# Equus caballus Optineurin (OPTN)

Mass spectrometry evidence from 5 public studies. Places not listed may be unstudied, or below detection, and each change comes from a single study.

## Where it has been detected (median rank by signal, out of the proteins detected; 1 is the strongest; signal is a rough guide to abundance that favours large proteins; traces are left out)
* right atrium [no. 1600 of 4800 (1 study)]
* left ventricle [no. 1600 of 4500 (1 study)]
* right ventricle [no. 1600 of 4600 (1 study)]
* left atrium [no. 1500 of 3100 (3 studies, 1200 to 2100)]
* myofibroblasts [no. 1700 of 3200 (1 study)]
* superficial digital flexor tendon [no. 2400 of 4600 (1 study)]
* common digital extensor tendon [no. 2500 of 3800 (1 study)]
* deep digital flexor tendon [no. 2600 of 3900 (1 study)]